**Proteome of Ly6G+ neutrophils isolated from mouse lung (rows 1–211 of 3806)**

Neutrophils were magnetically sorted on the surface marker Ly6G from lung cell suspensions of mice, some of which had received lung irradiation, and their whole-cell proteins were profiled. In the study these lung neutrophils were implicated in preparing irradiated lung tissue for metastatic growth through release of their granules.

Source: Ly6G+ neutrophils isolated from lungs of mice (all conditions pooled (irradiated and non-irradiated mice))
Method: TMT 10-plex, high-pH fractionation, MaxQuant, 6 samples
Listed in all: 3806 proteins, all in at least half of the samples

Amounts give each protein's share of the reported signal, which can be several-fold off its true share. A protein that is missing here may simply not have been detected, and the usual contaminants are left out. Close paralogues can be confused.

S100a9 (Protein S100-A9) [P31725]: 5.4%; S100a8 (Protein S100-A8) [P27005]: 4.2%; Actb (Actin, cytoplasmic 1) [P60710]: 2.5%; H1-3 (Histone H1.3) [P43277]: 2.5%; H3c2 (Histone H3.2) [P84228]: 2%; Hist1h2af/Hist1h2ap/Hist1h2ao/… (Histone H2A type 1-F) [Q8CGP5]: 1.8%; H2bc7/H2bc12/Hist1h2bp/… (Histone H2B type 1-F/J/L) [P10853]: 1.7%; Tmsb4x (Thymosin beta-4) [P20065]: 1.5%; Ltf (Lactotransferrin) [P08071]: 1.5%; H4c1 (Histone H4) [P62806]: 1.4%; Myh9 (Myosin-9) [Q8VDD5]: 1%; Anxa1 (Annexin A1) [P10107]: 0.98%; Ngp (Neutrophilic granule protein) [O08692]: 0.97%; Flna (Filamin-A) [Q8BTM8]: 0.87%; Hist2h2aa1/H2ac20 (Histone H2A type 2-A) [Q6GSS7]: 0.82%; H1-4 (Histone H1.4) [P43274]: 0.78%; Mpo (Myeloperoxidase) [P11247]: 0.71%; Ppia (Peptidyl-prolyl cis-trans isomerase A) [P17742]: 0.68%; Msn (Moesin) [P26041]: 0.63%; Tkt (Transketolase) [P40142]: 0.6%; Vim (Vimentin) [P20152]: 0.57%.
Lcp1 (Plastin-2) [Q61233]: 0.54%; Tln1 (Talin-1) [P26039]: 0.5%; Pkm (Pyruvate kinase PKM) [P52480]: 0.47%; Chil3 (Chitinase-like protein 3) [O35744]: 0.42%; Pgd (6-phosphogluconate dehydrogenase, decarboxylating) [Q9DCD0]: 0.4%; Hmgb2 (High mobility group protein B2) [P30681]: 0.4%; Iqgap1 (Ras GTPase-activating-like protein IQGAP1) [Q9JKF1]: 0.38%; Pygl (Glycogen phosphorylase, liver form) [Q9ET01]: 0.37%; Hspa8 (Heat shock cognate 71 kDa protein) [P63017]: 0.37%; Sptan1 (Spectrin alpha chain, non-erythrocytic 1) [A3KGU5]: 0.34%; Hsp90ab1 (Heat shock protein HSP 90-beta) [P11499]: 0.33%; Ywhaz (14-3-3 protein zeta/delta) [P63101]: 0.33%; C3 (Complement C3) [P01027]: 0.32%; Pgk1 (Phosphoglycerate kinase 1) [P09411]: 0.32%; Lyz2 (Lysozyme C-2) [P08905]: 0.31%; Vcl (Vinculin) [Q64727]: 0.31%; Atp5f1a (ATP synthase F(1) complex subunit alpha, mitochondrial) [Q03265]: 0.31%; Tuba1b (Tubulin alpha-1B chain) [P05213]: 0.31%; Coro1a (Coronin-1A) [O89053]: 0.3%; Lmna (Prelamin-A/C) [P48678]: 0.3%; Calr (Calreticulin) [P14211]: 0.3%.
Lmnb1 (Lamin-B1) [P14733]: 0.29%; Sptbn1 (Spectrin beta chain, non-erythrocytic 1) [Q62261]: 0.28%; Anxa2 (Annexin A2) [P07356]: 0.28%; Mdh2 (Malate dehydrogenase, mitochondrial) [P08249]: 0.28%; Hsp90b1 (Endoplasmin) [P08113]: 0.27%; Hmgn2 (Non-histone chromosomal protein HMG-17) [P09602]: 0.26%; Eno1 (Alpha-enolase) [P17182]: 0.26%; Anxa5 (Annexin A5) [P48036]: 0.26%; Actn1 (Alpha-actinin-1) [Q7TPR4]: 0.25%; Plec (Plectin) [Q9QXS1]: 0.25%; Tpm3 (Tpm3 protein) [Q58E70]: 0.25%; Myh4 (Myosin-4) [Q5SX39]: 0.25%; Cltc (Clathrin heavy chain 1) [Q68FD5]: 0.25%; Lcn2 (Neutrophil gelatinase-associated lipocalin) [P11672]: 0.24%; Pdia3 (Protein disulfide-isomerase A3) [P27773]: 0.24%; G6pdx (Glucose-6-phosphate 1-dehydrogenase X) [Q00612]: 0.24%; Taldo1 (Transaldolase) [Q93092]: 0.24%; Mmp9 (Matrix metalloproteinase-9) [P41245]: 0.23%; Itgam [Q3TD86]: 0.23%; Aldoa (Fructose-bisphosphate aldolase A) [P05064]: 0.23%; Syne1 (Nesprin-1) [Q6ZWR6]: 0.22%.
Gapdh (Glyceraldehyde-3-phosphate dehydrogenase) [P16858]: 0.22%; P4hb (Protein disulfide-isomerase) [P09103]: 0.22%; Scgb1a1 (Uteroglobin) [Q06318]: 0.22%; Tubb4b (Tubulin beta-4B chain) [P68372]: 0.22%; Gpi (Glucose-6-phosphate isomerase) [P06745]: 0.21%; Pfn1 (Profilin-1) [P62962]: 0.2%; Actr3 (Actin-related protein 3) [Q99JY9]: 0.2%; Lta4h (Leukotriene A-4 hydrolase) [P24527]: 0.2%; Cfl1 (Cofilin-1) [P18760]: 0.2%; Prdx5 (Peroxiredoxin-5, mitochondrial) [P99029]: 0.2%; Hspa5 (Endoplasmic reticulum chaperone BiP) [P20029]: 0.19%; Wdr1 (WD repeat-containing protein 1) [O88342]: 0.19%; Hnrnpu (Heterogeneous nuclear ribonucleoprotein U) [Q8VEK3]: 0.19%; Eef1a1 (Elongation factor 1-alpha 1) [P10126]: 0.19%; Arpc2 (Actin-related protein 2/3 complex subunit 2) [Q9CVB6]: 0.19%; Arhgdib (Rho GDP-dissociation inhibitor 2) [Q61599]: 0.18%; Epx (Eosinophil peroxidase) [P49290]: 0.18%; Tagln2 (Transgelin-2) [Q9WVA4]: 0.18%; Eef2 (Elongation factor 2) [P58252]: 0.18%; Itgb2 (Integrin beta-2) [P11835]: 0.18%; Hnrnpd (Heterogeneous nuclear ribonucleoprotein D) [G5E8G0]: 0.18%.
Prdx1 (Peroxiredoxin-1) [P35700]: 0.17%; Anxa3 (Annexin A3) [O35639]: 0.17%; Arpc4 (Actin-related protein 2/3 complex subunit 4) [P59999]: 0.17%; Psap (Prosaposin) [E9PZ00]: 0.17%; Anxa11 (Annexin A11) [P97384]: 0.17%; Ncf2 (Neutrophil cytosol factor 2) [O70145]: 0.16%; Capzb (F-actin-capping protein subunit beta) [P47757]: 0.16%; Arpc1b (Actin-related protein 2/3 complex subunit 1B) [Q9WV32]: 0.16%; Ahnak (AHNAK nucleoprotein) [E9Q616]: 0.16%; Cd177 (CD177 antigen) [Q8R2S8]: 0.15%; Hnrnpa3 (Heterogeneous nuclear ribonucleoprotein A3) [Q8BG05]: 0.15%; Aldh2 (Aldehyde dehydrogenase, mitochondrial) [P47738]: 0.15%; Gdi2 (Rab GDP dissociation inhibitor beta) [Q61598]: 0.15%; Hba (Hemoglobin subunit alpha) [P01942]: 0.15%; Myl12b (Myosin regulatory light chain 12B) [Q3THE2]: 0.14%; Atp5f1b (ATP synthase F(1) complex catalytic subunit beta, mitochondrial) [P56480]: 0.14%; Vcp (Transitional endoplasmic reticulum ATPase) [Q01853]: 0.14%; Cbr2 (Carbonyl reductase [NADPH] 2) [P08074]: 0.14%; H1-0 (Histone H1.0) [P10922]: 0.14%; Alb (Albumin) [P07724]: 0.14%; Hspd1 (60 kDa heat shock protein, mitochondrial) [P63038]: 0.14%.
Vdac2 (Non-selective voltage-gated ion channel VDAC2) [Q60930]: 0.13%; Gstm1 (Glutathione S-transferase Mu 1) [P10649]: 0.13%; Cap1 (Adenylyl cyclase-associated protein 1) [P40124]: 0.13%; Camp (Cathelicidin antimicrobial peptide) [P51437]: 0.13%; Myl6 (Myosin light polypeptide 6) [Q60605]: 0.13%; Ces1d (Carboxylesterase 1D) [Q8VCT4]: 0.13%; Macroh2a1 (Core histone macro-H2A.1) [Q9QZQ8]: 0.13%; Got2 (Aspartate aminotransferase, mitochondrial) [P05202]: 0.13%; Krt19 (Keratin, type I cytoskeletal 19) [P19001]: 0.13%; Ptpn6 (Tyrosine-protein phosphatase non-receptor type 6) [P29351]: 0.13%; Dync1h1 (Cytoplasmic dynein 1 heavy chain 1) [Q9JHU4]: 0.13%; Ncf1 (Neutrophil cytosol factor 1) [Q09014]: 0.12%; Vdac1 (Non-selective voltage-gated ion channel VDAC1) [Q60932]: 0.12%; Anxa6 (Annexin A6) [P14824]: 0.12%; Gsn (Gelsolin) [P13020]: 0.12%; Hsp90aa1 (Heat shock protein HSP 90-alpha) [P07901]: 0.12%; Hmgb1 (High mobility group protein B1) [P63158]: 0.12%; Chi3l1 (Chitinase-3-like protein 1) [Q61362]: 0.12%; Txn (Thioredoxin) [P10639]: 0.12%; Ldha (L-lactate dehydrogenase A chain) [P06151]: 0.12%; Lgals3 (Galectin-3) [P16110]: 0.12%.
Myo1c (Unconventional myosin-Ic) [Q9WTI7]: 0.12%; Hnrnpa2b1 (Heterogeneous nuclear ribonucleoproteins A2/B1) [O88569]: 0.11%; Hspa4 (Heat shock 70 kDa protein 4) [Q61316]: 0.11%; Myo1f (Unconventional myosin-If) [P70248]: 0.11%; Myh14 (Myosin-14) [Q6URW6]: 0.11%; Hp (Haptoglobin) [Q61646]: 0.11%; Dstn (Destrin) [Q9R0P5]: 0.11%; Ran (GTP-binding nuclear protein Ran) [P62827]: 0.11%; Slc25a4 (ADP/ATP translocase 1) [P48962]: 0.11%; Uba1 (Ubiquitin-like modifier-activating enzyme 1) [Q02053]: 0.1%; Ctsd (Cathepsin D) [P18242]: 0.1%; Hadha (Trifunctional enzyme subunit alpha, mitochondrial) [Q8BMS1]: 0.1%; Gda (Guanine deaminase) [Q9R111]: 0.1%; Anp32a (Acidic leucine-rich nuclear phosphoprotein 32 family member A) [O35381]: 0.1%; Myh10 (Myosin-10) [Q61879]: 0.1%; Ncl (Nucleolin) [P09405]: 0.1%; Hk3 (Hexokinase-3) [Q3TRM8]: 0.1%; Cpne3 (Copine-3) [Q8BT60]: 0.1%; Dbi (Acyl-CoA-binding protein) [P31786]: 0.1%; Cybb (NADPH oxidase 2) [Q61093]: 0.1%; Serpinb1a (Leukocyte elastase inhibitor A) [Q9D154]: 0.1%.
Ddx5 (Probable ATP-dependent RNA helicase DDX5) [Q61656]: 0.1%; Ppib (Peptidyl-prolyl cis-trans isomerase B) [P24369]: 0.099%; Samhd1 (Deoxynucleoside triphosphate triphosphohydrolase SAMHD1) [Q60710]: 0.099%; Gnai2 (Guanine nucleotide-binding protein G(i) subunit alpha-2) [P08752]: 0.099%; Fermt3 (Fermitin family homolog 3) [Q8K1B8]: 0.098%; Ezr (Ezrin) [P26040]: 0.097%; Numa1 (Nuclear mitotic apparatus protein 1) [E9Q7G0]: 0.094%; Tpm1 (Tropomyosin 1, alpha) [F8WID5]: 0.094%; Dhx15 (ATP-dependent RNA helicase DHX15) [O35286]: 0.094%; Rrbp1 (Ribosome-binding protein 1) [Q99PL5]: 0.093%; Canx (Calnexin) [P35564]: 0.091%; Hnrnpm (Heterogeneous nuclear ribonucleoprotein M) [Q9D0E1]: 0.091%; Lbr (Delta(14)-sterol reductase LBR) [Q3U9G9]: 0.09%; Actr2 (Actin-related protein 2) [P61161]: 0.09%; Rab11b/Rab11a (Ras-related protein Rab-11B) [P46638]: 0.089%; Ogdh (2-oxoglutarate dehydrogenase complex component E1) [Q60597]: 0.087%; Man2b1 (Lysosomal alpha-mannosidase) [O09159]: 0.085%; Hnrnpc (Heterogeneous nuclear ribonucleoproteins C1/C2) [Q9Z204]: 0.084%; Hnrnpk (Heterogeneous nuclear ribonucleoprotein K) [B2M1R6]: 0.083%; Arpc3 (Actin-related protein 2/3 complex subunit 3) [Q9JM76]: 0.083%; Aco2 (Aconitate hydratase, mitochondrial) [Q99KI0]: 0.083%.
Tpi1 (Triosephosphate isomerase) [P17751]: 0.083%; Pgam1 (Phosphoglycerate mutase 1) [Q9DBJ1]: 0.083%; Cotl1 (Coactosin-like protein) [Q9CQI6]: 0.082%; Mmp8 (Neutrophil collagenase) [O70138]: 0.082%; Ap2b1 (AP-2 complex subunit beta) [Q9DBG3]: 0.082%; Clic1 (Chloride intracellular channel protein 1) [Q9Z1Q5]: 0.081%; Park7 (Parkinson disease protein 7 homolog) [Q99LX0]: 0.08%; Gmfg (Glia maturation factor gamma) [Q9ERL7]: 0.08%; Hspe1 (10 kDa heat shock protein, mitochondrial) [Q64433]: 0.08%; Stip1 (Stress-induced-phosphoprotein 1) [Q60864]: 0.08%; Pdia4 (Protein disulfide-isomerase A4) [P08003]: 0.079%; Rab1a (Ras-related protein Rab-1A) [P62821]: 0.079%; Hbb-b1 (Hemoglobin subunit beta-1) [P02088]: 0.079%; Slc25a5 (ADP/ATP translocase 2) [P51881]: 0.079%; Sfpq (Splicing factor, proline- and glutamine-rich) [Q8VIJ6]: 0.079%; Idh2 (Isocitrate dehydrogenase [NADP], mitochondrial) [P54071]: 0.078%; Hcls1 (Hematopoietic lineage cell-specific protein) [P49710]: 0.078%; Ncf4 (Neutrophil cytosol factor 4) [P97369]: 0.078%; Ctsg (Cathepsin G) [P28293]: 0.077%; Dhx9 (ATP-dependent RNA helicase A) [O70133]: 0.077%; Eef1g (Elongation factor 1-gamma) [Q9D8N0]: 0.077%.
Tpr (Nucleoprotein TPR) [F6ZDS4]: 0.077%; Inmt (Indolethylamine N-methyltransferase) [P40936]: 0.076%; Plcg2 (1-phosphatidylinositol 4,5-bisphosphate phosphodiesterase gamma-2) [Q8CIH5]: 0.076%; Ddx39b (Spliceosome RNA helicase Ddx39b) [Q9Z1N5]: 0.076%; H1-5 (Histone H1.5) [P43276]: 0.076%; Alox15 (Polyunsaturated fatty acid lipoxygenase ALOX15) [P39654]: 0.075%; Eif4a1 (Eukaryotic initiation factor 4A-I) [P60843]: 0.074%; H2az2/H2az1 (Histone H2A.V) [Q3THW5]: 0.074%; Uba52 (Ubiquitin-ribosomal protein eL40 fusion protein) [P62984]: 0.074%; Idh1 (Isocitrate dehydrogenase [NADP] cytoplasmic) [O88844]: 0.073%; Rps6ka1 (Ribosomal protein S6 kinase alpha-1) [P18653]: 0.073%; Rps3 (Small ribosomal subunit protein uS3) [P62908]: 0.073%; Vat1 (Synaptic vesicle membrane protein VAT-1 homolog) [Q62465]: 0.073%; Gpx1 (Glutathione peroxidase 1) [P11352]: 0.073%; Serpinh1 (Serpin H1) [P19324]: 0.072%; Uggt1 (UDP-glucose:glycoprotein glucosyltransferase 1) [Q6P5E4]: 0.072%; Prdx6 (Peroxiredoxin-6) [O08709]: 0.071%; Smc1a (Structural maintenance of chromosomes protein 1A) [Q9CU62]: 0.071%; Ppp2r1a (Serine/threonine-protein phosphatase 2A 65 kDa regulatory subunit A alpha isoform) [Q76MZ3]: 0.071%; Gsr (Glutathione reductase, mitochondrial) [P47791]: 0.07%; Hp1bp3 (Heterochromatin protein 1-binding protein 3) [Q3TEA8]: 0.069%.
Fmo2 (Dimethylaniline monooxygenase [N-oxide-forming] 2) [Q8K2I3]: 0.069%.

Calprotectin subunits S100-A8 and S100-A9 lead the list, followed by histones and granule proteins such as lactotransferrin, neutrophilic granule protein and myeloperoxidase. Cells sorted from a digested whole organ can carry small amounts of material from other lung cell types, so low-level non-neutrophil proteins should be read with caution.